# katG, Catalase-peroxidase, Flavobacterium johnsoniae

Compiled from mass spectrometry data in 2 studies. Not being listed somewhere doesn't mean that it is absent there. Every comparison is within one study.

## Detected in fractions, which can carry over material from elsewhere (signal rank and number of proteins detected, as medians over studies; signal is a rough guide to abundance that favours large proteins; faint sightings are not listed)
- cultured cells, soluble fraction — rank 47 of 2400 (1 study)
- cultured cells, culture medium — rank 100 of 1200 (1 study)
- cultured cells, membranes — rank 330 of 1800 (1 study)
- cultured cells, outer membrane — rank 450 of 1800 (1 study)